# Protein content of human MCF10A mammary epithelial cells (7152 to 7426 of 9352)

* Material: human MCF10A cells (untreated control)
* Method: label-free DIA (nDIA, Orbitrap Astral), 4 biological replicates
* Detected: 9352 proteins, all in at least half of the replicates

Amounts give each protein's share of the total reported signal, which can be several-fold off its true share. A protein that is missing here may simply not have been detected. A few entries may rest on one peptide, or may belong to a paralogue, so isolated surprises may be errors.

| Rank | Gene name | Accession | Description | Amount (ppm) | Seen in |
| --- | --- | --- | --- | --- | --- |
| 7152 | TRIM13 | O60858 | E3 ubiquitin-protein ligase TRIM13 | 5.4 | 4/4 |
| 7153 | BAP1 | Q92560 | Ubiquitin carboxyl-terminal hydrolase BAP1 | 5.4 | 4/4 |
| 7154 | JMJD1C | Q15652 | Probable JmjC domain-containing histone demethylation protein 2C | 5.4 | 4/4 |
| 7155 | PIK3C2B | O00750 | Phosphatidylinositol 4-phosphate 3-kinase C2 domain-containing subunit beta | 5.4 | 4/4 |
| 7156 | XPA | P23025 | DNA repair protein complementing XP-A cells | 5.4 | 4/4 |
| 7157 | ALS2CL | Q60I27 | ALS2 C-terminal-like protein | 5.4 | 4/4 |
| 7158 | SUMF1 | Q8NBK3 | Formylglycine-generating enzyme | 5.4 | 4/4 |
| 7159 | NUDT8 | Q8WV74 | Mitochondrial coenzyme A diphosphatase NUDT8 | 5.4 | 4/4 |
| 7160 | BLOC1S6 | Q9UL45 | Biogenesis of lysosome-related organelles complex 1 subunit 6 | 5.4 | 4/4 |
| 7161 | BRWD3 | Q6RI45 | Bromodomain and WD repeat-containing protein 3 | 5.4 | 4/4 |
| 7162 | ETV3 | P41162 | ETS translocation variant 3 | 5.4 | 4/4 |
| 7163 | CYP27B1 | O15528 | 25-hydroxyvitamin D-1 alpha hydroxylase, mitochondrial | 5.4 | 4/4 |
| 7164 | DALRD3 | Q5D0E6 | DALR anticodon-binding domain-containing protein 3 | 5.4 | 4/4 |
| 7165 | NSD1 | Q96L73 | Histone-lysine N-methyltransferase, H3 lysine-36 specific | 5.4 | 4/4 |
| 7166 | TFE3 | P19532 | Transcription factor E3 | 5.4 | 4/4 |
| 7167 | ING4 | Q9UNL4 | Inhibitor of growth protein 4 | 5.4 | 4/4 |
| 7168 | UBTD1 | Q9HAC8 | Ubiquitin domain-containing protein 1 | 5.4 | 4/4 |
| 7169 | IFT70A | Q86WT1 | Intraflagellar transport protein 70A | 5.4 | 4/4 |
| 7170 | MRPL52 | Q86TS9 | Large ribosomal subunit protein mL52 | 5.4 | 4/4 |
| 7171 | USP37 | Q86T82 | Ubiquitin carboxyl-terminal hydrolase 37 | 5.4 | 4/4 |
| 7172 | GID4 | Q8IVV7 | Glucose-induced degradation protein 4 homolog | 5.4 | 4/4 |
| 7173 | ACTR6 | Q9GZN1 | Actin-related protein 6 | 5.4 | 4/4 |
| 7174 | CFAP410 | O43822 | Cilia- and flagella-associated protein 410 | 5.4 | 4/4 |
| 7175 | KBTBD4 | Q9NVX7 | Kelch repeat and BTB domain-containing protein 4 | 5.4 | 4/4 |
| 7176 | BRPF3 | Q9ULD4 | Bromodomain and PHD finger-containing protein 3 | 5.4 | 4/4 |
| 7177 | EVI5L | Q96CN4 | EVI5-like protein | 5.4 | 4/4 |
| 7178 | MTCL1 | Q9Y4B5 | Microtubule cross-linking factor 1 | 5.4 | 4/4 |
| 7179 | NUPR1 | O60356 | Nuclear protein 1 | 5.4 | 4/4 |
| 7180 | USF2 | Q15853 | Upstream stimulatory factor 2 | 5.4 | 4/4 |
| 7181 | KRIT1 | O00522 | Krev interaction trapped protein 1 | 5.4 | 4/4 |
| 7182 | CARD17P | Q5XLA6 | Putative caspase recruitment domain-containing protein 17P | 5.4 | 4/4 |
| 7183 | ALMS1 | Q8TCU4 | Centrosome-associated protein ALMS1 | 5.4 | 4/4 |
| 7184 | LPAR2 | Q9HBW0 | Lysophosphatidic acid receptor 2 | 5.3 | 4/4 |
| 7185 | IFI27L2 | Q9H2X8 | Interferon alpha-inducible protein 27-like protein 2 | 5.3 | 4/4 |
| 7186 | GPATCH2 | Q9NW75 | G patch domain-containing protein 2 | 5.3 | 4/4 |
| 7187 | PIAS3 | Q9Y6X2 | E3 SUMO-protein ligase PIAS3 | 5.3 | 4/4 |
| 7188 | CCDC117 | Q8IWD4 | Coiled-coil domain-containing protein 117 | 5.3 | 4/4 |
| 7189 | ZMYM1 | Q5SVZ6 | Zinc finger MYM-type protein 1 | 5.3 | 4/4 |
| 7190 | CWF19L2 | Q2TBE0 | CWF19-like protein 2 | 5.3 | 4/4 |
| 7191 | SPRY2 | O43597 | Protein sprouty homolog 2 | 5.3 | 4/4 |
| 7192 | SSH1 | Q8WYL5 | Protein phosphatase Slingshot homolog 1 | 5.3 | 4/4 |
| 7193 | SLX4IP | Q5VYV7 | Protein SLX4IP | 5.3 | 3/4 |
| 7194 | LATS2 | Q9NRM7 | Serine/threonine-protein kinase LATS2 | 5.3 | 4/4 |
| 7195 | GRB10 | Q13322 | Growth factor receptor-bound protein 10 | 5.3 | 4/4 |
| 7196 | TMEM161A | Q9NX61 | Transmembrane protein 161A | 5.3 | 4/4 |
| 7197 | RUSC1 | Q9BVN2 | AP-4 complex accessory subunit RUSC1 | 5.3 | 4/4 |
| 7198 | MTARC1 | Q5VT66 | Mitochondrial amidoxime-reducing component 1 | 5.3 | 4/4 |
| 7199 | FAM241A | Q8N8J7 | Uncharacterized protein FAM241A | 5.3 | 4/4 |
| 7200 | ARL14EP | Q8N8R7 | ARL14 effector protein | 5.3 | 4/4 |
| 7201 | BTBD2 | Q9BX70 | BTB/POZ domain-containing protein 2 | 5.3 | 4/4 |
| 7202 | CENPE | Q02224 | Centromere-associated protein E | 5.3 | 4/4 |
| 7203 | CDKN2AIPNL | Q96HQ2 | CDKN2AIP N-terminal-like protein | 5.3 | 4/4 |
| 7204 | CLASRP | Q8N2M8 | CLK4-associating serine/arginine rich protein | 5.3 | 4/4 |
| 7205 | ABHD4 | Q8TB40 | (Lyso)-N-acylphosphatidylethanolamine lipase | 5.3 | 4/4 |
| 7206 | PECR | Q9BY49 | Peroxisomal trans-2-enoyl-CoA reductase | 5.3 | 4/4 |
| 7207 | PYROXD1 | Q8WU10 | Pyridine nucleotide-disulfide oxidoreductase domain-containing protein 1 | 5.3 | 4/4 |
| 7208 | ABCC2 | Q92887 | ATP-binding cassette sub-family C member 2 | 5.3 | 4/4 |
| 7209 | NOMO1 | Q15155 | BOS complex subunit NOMO1 | 5.3 | 4/4 |
| 7210 | ZNF451 | Q9Y4E5 | E3 SUMO-protein ligase ZNF451 | 5.3 | 4/4 |
| 7211 | BLTP1 | Q2LD37 | Bridge-like lipid transfer protein family member 1 | 5.3 | 4/4 |
| 7212 | TTC12 | Q9H892 | Tetratricopeptide repeat protein 12 | 5.3 | 4/4 |
| 7213 | UBA7 | P41226 | Ubiquitin-like modifier-activating enzyme 7 | 5.3 | 4/4 |
| 7214 | COL8A1 | P27658 | Collagen alpha-1(VIII) chain | 5.3 | 4/4 |
| 7215 | GAS2L1 | Q99501 | GAS2-like protein 1 | 5.3 | 4/4 |
| 7216 | ZBTB43 | O43298 | Zinc finger and BTB domain-containing protein 43 | 5.3 | 4/4 |
| 7217 | PARP16 | Q8N5Y8 | Protein mono-ADP-ribosyltransferase PARP16 | 5.3 | 4/4 |
| 7218 | FUNDC1 | Q8IVP5 | FUN14 domain-containing protein 1 | 5.3 | 4/4 |
| 7219 | DTD2 | Q96FN9 | D-aminoacyl-tRNA deacylase 2 | 5.3 | 4/4 |
| 7220 | MRPL32 | Q9BYC8 | Large ribosomal subunit protein bL32m | 5.3 | 4/4 |
| 7221 | EPM2AIP1 | Q7L775 | EPM2A-interacting protein 1 | 5.3 | 4/4 |
| 7222 | CACTIN | Q8WUQ7 | Splicing factor Cactin | 5.3 | 4/4 |
| 7223 | TPRN | Q4KMQ1 | Taperin | 5.3 | 4/4 |
| 7224 | RAB3IP | Q96QF0 | Rab-3A-interacting protein | 5.3 | 4/4 |
| 7225 | MIEF2 | Q96C03 | Mitochondrial dynamics protein MID49 | 5.3 | 4/4 |
| 7226 | PHF20L1 | A8MW92 | PHD finger protein 20-like protein 1 | 5.3 | 4/4 |
| 7227 | TSKU | Q8WUA8 | Tsukushi | 5.3 | 4/4 |
| 7228 | DCAF16 | Q9NXF7 | DDB1- and CUL4-associated factor 16 | 5.3 | 4/4 |
| 7229 | PCDHB8 | Q9UN66 | Protocadherin beta-8 | 5.3 | 4/4 |
| 7230 | SLC46A1 | Q96NT5 | Proton-coupled folate transporter | 5.3 | 4/4 |
| 7231 | ACAD11 | Q709F0 | Acyl-CoA dehydrogenase family member 11 | 5.2 | 4/4 |
| 7232 | SLC31A1 | O15431 | High affinity copper uptake protein 1 | 5.2 | 4/4 |
| 7233 | BNIP3 | Q12983 | BCL2/adenovirus E1B 19 kDa protein-interacting protein 3 | 5.2 | 4/4 |
| 7234 | AMD1 | P17707 | S-adenosylmethionine decarboxylase proenzyme | 5.2 | 4/4 |
| 7235 | SLC2A6 | Q9UGQ3 | Solute carrier family 2, facilitated glucose transporter member 6 | 5.2 | 4/4 |
| 7236 | DZIP3 | Q86Y13 | E3 ubiquitin-protein ligase DZIP3 | 5.2 | 3/4 |
| 7237 | ATG12 | O94817 | Ubiquitin-like protein ATG12 | 5.2 | 4/4 |
| 7238 | NANP | Q8TBE9 | N-acylneuraminate-9-phosphatase | 5.2 | 4/4 |
| 7239 | TENM4 | Q6N022 | Teneurin-4 | 5.2 | 4/4 |
| 7240 | KLF13 | Q9Y2Y9 | Krueppel-like factor 13 | 5.2 | 4/4 |
| 7241 | LOX | P28300 | Protein-lysine 6-oxidase | 5.2 | 4/4 |
| 7242 | USP33 | Q8TEY7 | Ubiquitin carboxyl-terminal hydrolase 33 | 5.2 | 4/4 |
| 7243 | AURKA | O14965 | Aurora kinase A | 5.2 | 4/4 |
| 7244 | IRF5 | Q13568 | Interferon regulatory factor 5 | 5.2 | 4/4 |
| 7245 | TMEM222 | Q9H0R3 | Transmembrane protein 222 | 5.2 | 4/4 |
| 7246 | SURF2 | Q15527 | Surfeit locus protein 2 | 5.2 | 4/4 |
| 7247 | STN1 | Q9H668 | CST complex subunit STN1 | 5.2 | 4/4 |
| 7248 | TINAGL1 | Q9GZM7 | Tubulointerstitial nephritis antigen-like | 5.2 | 4/4 |
| 7249 | WDR53 | Q7Z5U6 | WD repeat-containing protein 53 | 5.2 | 4/4 |
| 7250 | TMEM30B | Q3MIR4 | Cell cycle control protein 50B | 5.2 | 4/4 |
| 7251 | NTAN1 | Q96AB6 | Protein N-terminal asparagine amidohydrolase | 5.2 | 4/4 |
| 7252 | RAMACL | A0A3B3IU46 | RNA guanine-N7 methyltransferase-activating subunit-like protein | 5.2 | 4/4 |
| 7253 | ANKRD54 | Q6NXT1 | Ankyrin repeat domain-containing protein 54 | 5.2 | 4/4 |
| 7254 | CTBS | Q01459 | Di-N-acetylchitobiase | 5.2 | 4/4 |
| 7255 | COL4A6 | Q14031 | Collagen alpha-6(IV) chain | 5.2 | 4/4 |
| 7256 | MED9 | Q9NWA0 | Mediator of RNA polymerase II transcription subunit 9 | 5.2 | 4/4 |
| 7257 | CPEB2 | Q7Z5Q1 | Cytoplasmic polyadenylation element-binding protein 2 | 5.2 | 4/4 |
| 7258 | KIF15 | Q9NS87 | Kinesin-like protein KIF15 | 5.2 | 4/4 |
| 7259 | UBE2J2 | Q8N2K1 | Ubiquitin-conjugating enzyme E2 J2 | 5.2 | 4/4 |
| 7260 | STAT4 | Q14765 | Signal transducer and activator of transcription 4 | 5.2 | 4/4 |
| 7261 | UBE2F | Q969M7 | NEDD8-conjugating enzyme UBE2F | 5.2 | 4/4 |
| 7262 | SESN1 | Q9Y6P5 | Sestrin-1 | 5.2 | 4/4 |
| 7263 | KDELR3 | O43731 | ER lumen protein-retaining receptor 3 | 5.2 | 4/4 |
| 7264 | PLXDC2 | Q6UX71 | Plexin domain-containing protein 2 | 5.2 | 4/4 |
| 7265 | RAD54L2 | Q9Y4B4 | Helicase ARIP4 | 5.2 | 4/4 |
| 7266 | BBS9 | Q3SYG4 | Protein PTHB1 | 5.2 | 4/4 |
| 7267 | ARHGEF37 | A1IGU5 | Rho guanine nucleotide exchange factor 37 | 5.2 | 4/4 |
| 7268 | KIAA0040 | Q15053 | Uncharacterized protein KIAA0040 | 5.1 | 4/4 |
| 7269 | PRKX | P51817 | cAMP-dependent protein kinase catalytic subunit PRKX | 5.1 | 4/4 |
| 7270 | HNMT | P50135 | Histamine N-methyltransferase | 5.1 | 4/4 |
| 7271 | NABP2 | Q9BQ15 | SOSS complex subunit B1 | 5.1 | 4/4 |
| 7272 | RGP1 | Q92546 | RAB6A-GEF complex partner protein 2 | 5.1 | 4/4 |
| 7273 | MEX3D | Q86XN8 | RNA-binding protein MEX3D | 5.1 | 4/4 |
| 7274 | ZCCHC4 | Q9H5U6 | rRNA N(6)-adenosine-methyltransferase ZCCHC4 | 5.1 | 4/4 |
| 7275 | GPN2 | Q9H9Y4 | GPN-loop GTPase 2 | 5.1 | 4/4 |
| 7276 | ARHGEF17 | Q96PE2 | Rho guanine nucleotide exchange factor 17 | 5.1 | 4/4 |
| 7277 | DAPK1 | P53355 | Death-associated protein kinase 1 | 5.1 | 4/4 |
| 7278 | PNKD | Q8N490 | Probable thioesterase PNKD | 5.1 | 4/4 |
| 7279 | TPCN1 | Q9ULQ1 | Two pore channel protein 1 | 5.1 | 4/4 |
| 7280 | PLEKHA7 | Q6IQ23 | Pleckstrin homology domain-containing family A member 7 | 5.1 | 4/4 |
| 7281 | CKS1B | P61024 | Cyclin-dependent kinases regulatory subunit 1 | 5.1 | 4/4 |
| 7282 | INPP5B | P32019 | Type II inositol 1,4,5-trisphosphate 5-phosphatase | 5.1 | 4/4 |
| 7283 | ULK1 | O75385 | Serine/threonine-protein kinase ULK1 | 5.1 | 4/4 |
| 7284 | ZNRF2 | Q8NHG8 | E3 ubiquitin-protein ligase ZNRF2 | 5.1 | 4/4 |
| 7285 | PARP2 | Q9UGN5 | Poly [ADP-ribose] polymerase 2 | 5.1 | 4/4 |
| 7286 | LAMC3 | Q9Y6N6 | Laminin subunit gamma-3 | 5.1 | 4/4 |
| 7287 | CCNDBP1 | O95273 | Cyclin-D1-binding protein 1 | 5.1 | 4/4 |
| 7288 | SH3RF1 | Q7Z6J0 | E3 ubiquitin-protein ligase SH3RF1 | 5.1 | 4/4 |
| 7289 | EEF1AKMT1 | Q8WVE0 | EEF1A lysine methyltransferase 1 | 5.1 | 4/4 |
| 7290 | TNFSF9 | P41273 | Tumor necrosis factor ligand superfamily member 9 | 5.1 | 4/4 |
| 7291 | PITX1 | P78337 | Pituitary homeobox 1 | 5.1 | 4/4 |
| 7292 | FBXL17 | Q9UF56 | F-box/LRR-repeat protein 17 | 5.1 | 4/4 |
| 7293 | TUBAL3 | A6NHL2 | Tubulin alpha chain-like 3 | 5.1 | 4/4 |
| 7294 | CADPS2 | Q86UW7 | Calcium-dependent secretion activator 2 | 5.1 | 4/4 |
| 7295 | SNAPC4 | Q5SXM2 | snRNA-activating protein complex subunit 4 | 5.1 | 4/4 |
| 7296 | SREBF1 | P36956 | Sterol regulatory element-binding protein 1 | 5.1 | 4/4 |
| 7297 | SSH2 | Q76I76 | Protein phosphatase Slingshot homolog 2 | 5.1 | 4/4 |
| 7298 | FAM117B | Q6P1L5 | Protein FAM117B | 5.1 | 4/4 |
| 7299 | WDR24 | Q96S15 | GATOR2 complex protein WDR24 | 5.1 | 4/4 |
| 7300 | LRP2 | P98164 | Low-density lipoprotein receptor-related protein 2 | 5.1 | 4/4 |
| 7301 | DUOX1 | Q9NRD9 | Dual oxidase 1 | 5.1 | 4/4 |
| 7302 | MAP3K1 | Q13233 | Mitogen-activated protein kinase kinase kinase 1 | 5.1 | 4/4 |
| 7303 | PPP1R13B | Q96KQ4 | Apoptosis-stimulating of p53 protein 1 | 5.1 | 4/4 |
| 7304 | LYRM1 | O43325 | LYR motif-containing protein 1 | 5.1 | 4/4 |
| 7305 | ZDHHC3 | Q9NYG2 | Palmitoyltransferase ZDHHC3 | 5 | 4/4 |
| 7306 | METTL15P1 | P0C7V9 | Putative methyltransferase-like protein 15P1 | 5 | 4/4 |
| 7307 | RPS6KC1 | Q96S38 | Ribosomal protein S6 kinase delta-1 | 5 | 4/4 |
| 7308 | CCDC32 | Q9BV29 | Coiled-coil domain-containing protein 32 | 5 | 4/4 |
| 7309 | DSTYK | Q6XUX3 | Dual serine/threonine and tyrosine protein kinase | 5 | 4/4 |
| 7310 | MDM2 | Q00987 | E3 ubiquitin-protein ligase Mdm2 | 5 | 4/4 |
| 7311 | SLC35B4 | Q969S0 | Nucleotide sugar transporter SLC35B4 | 5 | 4/4 |
| 7312 | CINP | Q9BW66 | Cyclin-dependent kinase 2-interacting protein | 5 | 4/4 |
| 7313 | DTX2 | Q86UW9 | Probable E3 ubiquitin-protein ligase DTX2 | 5 | 4/4 |
| 7314 | ASB6 | Q9NWX5 | Ankyrin repeat and SOCS box protein 6 | 5 | 4/4 |
| 7315 | SECTM1 | Q8WVN6 | Secreted and transmembrane protein 1 | 5 | 4/4 |
| 7316 | TRIM65 | Q6PJ69 | E3 ubiquitin-protein ligase TRIM65 | 5 | 4/4 |
| 7317 | DOLK | Q9UPQ8 | Dolichol kinase | 5 | 4/4 |
| 7318 | EHF | Q9NZC4 | ETS homologous factor | 5 | 4/4 |
| 7319 | GDE1 | Q9NZC3 | Glycerophosphodiester phosphodiesterase 1 | 5 | 4/4 |
| 7320 | TMEM237 | Q96Q45 | Transmembrane protein 237 | 5 | 4/4 |
| 7321 | SMARCA1 | P28370 | SWI/SNF-related matrix-associated actin-dependent regulator of chromatin subfamily A member 1 | 5 | 4/4 |
| 7322 | FAM241B | Q96D05 | Protein FAM241B | 5 | 4/4 |
| 7323 | NPHP3 | Q7Z494 | Nephrocystin-3 | 5 | 4/4 |
| 7324 | ZNF106 | Q9H2Y7 | Zinc finger protein 106 | 5 | 4/4 |
| 7325 | TSPAN6 | O43657 | Tetraspanin-6 | 5 | 4/4 |
| 7326 | DNASE1L1 | P49184 | Deoxyribonuclease-1-like 1 | 5 | 4/4 |
| 7327 | PITPNC1 | Q9UKF7 | Cytoplasmic phosphatidylinositol transfer protein 1 | 5 | 4/4 |
| 7328 | SESTD1 | Q86VW0 | SEC14 domain and spectrin repeat-containing protein 1 | 5 | 4/4 |
| 7329 | STXBP4 | Q6ZWJ1 | Syntaxin-binding protein 4 | 5 | 4/4 |
| 7330 | BRF1 | Q92994 | Transcription factor IIIB 90 kDa subunit | 5 | 4/4 |
| 7331 | PKD2 | Q13563 | Polycystin-2 | 5 | 4/4 |
| 7332 | SLC50A1 | Q9BRV3 | Sugar transporter SWEET1 | 5 | 4/4 |
| 7333 | MED26 | O95402 | Mediator of RNA polymerase II transcription subunit 26 | 5 | 4/4 |
| 7334 | SERINC3 | Q13530 | Serine incorporator 3 | 5 | 4/4 |
| 7335 | AFF1 | P51825 | AF4/FMR2 family member 1 | 5 | 4/4 |
| 7336 | GSE1 | Q14687 | Genetic suppressor element 1 | 5 | 4/4 |
| 7337 | CDC42EP3 | Q9UKI2 | Cdc42 effector protein 3 | 5 | 4/4 |
| 7338 | GLI3 | P10071 | Transcriptional activator GLI3 | 5 | 4/4 |
| 7339 | MANSC1 | Q9H8J5 | MANSC domain-containing protein 1 | 5 | 4/4 |
| 7340 | CNOT8 | Q9UFF9 | CCR4-NOT transcription complex subunit 8 | 5 | 4/4 |
| 7341 | TSC22D2 | O75157 | TSC22 domain family protein 2 | 5 | 4/4 |
| 7342 | POLR3H | Q9Y535 | DNA-directed RNA polymerase III subunit RPC8 | 5 | 4/4 |
| 7343 | NEIL2 | Q969S2 | Endonuclease 8-like 2 | 5 | 4/4 |
| 7344 | ARL4C | P56559 | ADP-ribosylation factor-like protein 4C | 5 | 4/4 |
| 7345 | TMEM50B | P56557 | Transmembrane protein 50B | 5 | 4/4 |
| 7346 | ZBTB38 | Q8NAP3 | Zinc finger and BTB domain-containing protein 38 | 5 | 4/4 |
| 7347 | MCRS1 | Q96EZ8 | Microspherule protein 1 | 5 | 4/4 |
| 7348 | ABL1 | P00519 | Tyrosine-protein kinase ABL1 | 5 | 4/4 |
| 7349 | SLC9A7 | Q96T83 | Sodium/hydrogen exchanger 7 | 5 | 4/4 |
| 7350 | RAD17 | O75943 | Cell cycle checkpoint protein RAD17 | 5 | 4/4 |
| 7351 | TECPR1 | Q7Z6L1 | Tectonin beta-propeller repeat-containing protein 1 | 5 | 4/4 |
| 7352 | CYP2U1 | Q7Z449 | Cytochrome P450 2U1 | 5 | 4/4 |
| 7353 | CBX2 | Q14781 | Chromobox protein homolog 2 | 5 | 4/4 |
| 7354 | TMEM164 | Q5U3C3 | Transmembrane protein 164 | 5 | 4/4 |
| 7355 | MAPDA | Q6DHV7 | N6-Methyl-AMP deaminase | 5 | 4/4 |
| 7356 | CNKSR1 | Q969H4 | Connector enhancer of kinase suppressor of ras 1 | 5 | 4/4 |
| 7357 | ODF2 | Q5BJF6 | Outer dense fiber protein 2 | 5 | 4/4 |
| 7358 | TNFRSF1A | P19438 | Tumor necrosis factor receptor superfamily member 1A | 5 | 4/4 |
| 7359 | TAF1B | Q53T94 | TATA box-binding protein-associated factor RNA polymerase I subunit B | 5 | 4/4 |
| 7360 | KIAA0930 | Q6ICG6 | Uncharacterized protein KIAA0930 | 5 | 4/4 |
| 7361 | STK32C | Q86UX6 | Serine/threonine-protein kinase 32C | 5 | 4/4 |
| 7362 | HAUS1 | Q96CS2 | HAUS augmin-like complex subunit 1 | 5 | 4/4 |
| 7363 | ITPRIPL2 | Q3MIP1 | Inositol 1,4,5-trisphosphate receptor-interacting protein-like 2 | 4.9 | 4/4 |
| 7364 | POGK | Q9P215 | Pogo transposable element with KRAB domain | 4.9 | 4/4 |
| 7365 | ING3 | Q9NXR8 | Inhibitor of growth protein 3 | 4.9 | 4/4 |
| 7366 | BMAL1 | O00327 | Basic helix-loop-helix ARNT-like protein 1 | 4.9 | 4/4 |
| 7367 | MAPKAPK5 | Q8IW41 | MAP kinase-activated protein kinase 5 | 4.9 | 4/4 |
| 7368 | MAPK4 | P31152 | Mitogen-activated protein kinase 4 | 4.9 | 4/4 |
| 7369 | NIPA1 | Q7RTP0 | Magnesium transporter NIPA1 | 4.9 | 4/4 |
| 7370 | ZNF791 | Q3KP31 | Zinc finger protein 791 | 4.9 | 4/4 |
| 7371 | CYB561D2 | O14569 | Transmembrane reductase CYB561D2 | 4.9 | 4/4 |
| 7372 | CCNT2 | O60583 | Cyclin-T2 | 4.9 | 4/4 |
| 7373 | SH3BP5L | Q7L8J4 | SH3 domain-binding protein 5-like | 4.9 | 4/4 |
| 7374 | DOCK4 | Q8N1I0 | Dedicator of cytokinesis protein 4 | 4.9 | 4/4 |
| 7375 | DEPTOR | Q8TB45 | DEP domain-containing mTOR-interacting protein | 4.9 | 4/4 |
| 7376 | PRKCZ | Q05513 | Protein kinase C zeta type | 4.9 | 4/4 |
| 7377 | LDB1 | Q86U70 | LIM domain-binding protein 1 | 4.9 | 4/4 |
| 7378 | ZNF703 | Q9H7S9 | Zinc finger protein 703 | 4.9 | 4/4 |
| 7379 | SLC35C1 | Q96A29 | GDP-fucose transporter 1 | 4.9 | 4/4 |
| 7380 | HSCB | Q8IWL3 | Iron-sulfur cluster co-chaperone protein HscB | 4.9 | 4/4 |
| 7381 | ST7 | Q9NRC1 | Suppressor of tumorigenicity 7 protein | 4.9 | 4/4 |
| 7382 | SETMAR | Q53H47 | Histone-lysine N-methyltransferase SETMAR | 4.9 | 4/4 |
| 7383 | PCDHGC3 | Q9UN70 | Protocadherin gamma-C3 | 4.9 | 4/4 |
| 7384 | C1D | Q13901 | Nuclear nucleic acid-binding protein C1D | 4.9 | 4/4 |
| 7385 | BRMS1L | Q5PSV4 | Breast cancer metastasis-suppressor 1-like protein | 4.9 | 4/4 |
| 7386 | NDOR1 | Q9UHB4 | NADPH-dependent diflavin oxidoreductase 1 | 4.9 | 4/4 |
| 7387 | DIPK1A | Q5T7M9 | Divergent protein kinase domain 1A | 4.9 | 4/4 |
| 7388 | ADGRF1 | Q5T601 | Adhesion G-protein coupled receptor F1 | 4.9 | 4/4 |
| 7389 | NFATC3 | Q12968 | Nuclear factor of activated T-cells, cytoplasmic 3 | 4.9 | 4/4 |
| 7390 | CD320 | Q9NPF0 | CD320 antigen | 4.9 | 4/4 |
| 7391 | C2orf69 | Q8N8R5 | Mitochondrial protein C2orf69 | 4.9 | 4/4 |
| 7392 | ARFRP1 | Q13795 | ADP-ribosylation factor-related protein 1 | 4.9 | 4/4 |
| 7393 | ZHX1 | Q9UKY1 | Zinc fingers and homeoboxes protein 1 | 4.9 | 4/4 |
| 7394 | APLF | Q8IW19 | Aprataxin and PNK-like factor | 4.9 | 4/4 |
| 7395 | CENPU | Q71F23 | Centromere protein U | 4.9 | 4/4 |
| 7396 | FBXL20 | Q96IG2 | F-box/LRR-repeat protein 20 | 4.9 | 4/4 |
| 7397 | RIC1 | Q4ADV7 | Guanine nucleotide exchange factor subunit RIC1 | 4.9 | 4/4 |
| 7398 | PUSL1 | Q8N0Z8 | tRNA pseudouridine synthase-like 1 | 4.9 | 4/4 |
| 7399 | PCGF5 | Q86SE9 | Polycomb group RING finger protein 5 | 4.9 | 4/4 |
| 7400 | NSUN3 | Q9H649 | tRNA (cytosine(34)-C(5))-methyltransferase, mitochondrial | 4.9 | 4/4 |
| 7401 | WDR83 | Q9BRX9 | WD repeat domain-containing protein 83 | 4.8 | 4/4 |
| 7402 | NAA38 | Q9BRA0 | N-alpha-acetyltransferase 38, NatC auxiliary subunit | 4.8 | 4/4 |
| 7403 | YDJC | A8MPS7 | Carbohydrate deacetylase | 4.8 | 4/4 |
| 7404 | DHRS9 | Q9BPW9 | Dehydrogenase/reductase SDR family member 9 | 4.8 | 4/4 |
| 7405 | C5orf63 | A6NC05 | Glutaredoxin-like protein C5orf63 | 4.8 | 4/4 |
| 7406 | PUS3 | Q9BZE2 | tRNA pseudouridine(38/39) synthase | 4.8 | 4/4 |
| 7407 | PPP1R12B | O60237 | Protein phosphatase 1 regulatory subunit 12B | 4.8 | 4/4 |
| 7408 | CHPT1 | Q8WUD6 | Cholinephosphotransferase 1 | 4.8 | 4/4 |
| 7409 | TAF12 | Q16514 | Transcription initiation factor TFIID subunit 12 | 4.8 | 4/4 |
| 7410 | RASGRF2 | O14827 | Ras-specific guanine nucleotide-releasing factor 2 | 4.8 | 4/4 |
| 7411 | PER2 | O15055 | Period circadian protein homolog 2 | 4.8 | 4/4 |
| 7412 | FOXJ3 | Q9UPW0 | Forkhead box protein J3 | 4.8 | 4/4 |
| 7413 | CASP8AP2 | Q9UKL3 | CASP8-associated protein 2 | 4.8 | 3/4 |
| 7414 | SLC17A5 | Q9NRA2 | Sialin | 4.8 | 4/4 |
| 7415 | SLC66A2 | Q8N2U9 | Solute carrier family 66 member 2 | 4.8 | 4/4 |
| 7416 | SAP30 | O75446 | Histone deacetylase complex subunit SAP30 | 4.8 | 4/4 |
| 7417 | C2CD2 | Q9Y426 | C2 domain-containing protein 2 | 4.8 | 4/4 |
| 7418 | NHLRC3 | Q5JS37 | NHL repeat-containing protein 3 | 4.8 | 4/4 |
| 7419 | ZBTB7B | O15156 | Zinc finger and BTB domain-containing protein 7B | 4.8 | 4/4 |
| 7420 | PEX10 | O60683 | Peroxisome biogenesis factor 10 | 4.8 | 4/4 |
| 7421 | CASP10 | Q92851 | Caspase-10 | 4.8 | 4/4 |
| 7422 | SH3YL1 | Q96HL8 | SH3 domain-containing YSC84-like protein 1 | 4.8 | 4/4 |
| 7423 | FKBPL | Q9UIM3 | FK506-binding protein-like | 4.8 | 4/4 |
| 7424 | SLC25A21 | Q9BQT8 | Mitochondrial 2-oxodicarboxylate carrier | 4.8 | 4/4 |
| 7425 | RAB28 | P51157 | Ras-related protein Rab-28 | 4.8 | 4/4 |
| 7426 | ADSS1 | Q8N142 | Adenylosuccinate synthetase isozyme 1 | 4.8 | 4/4 |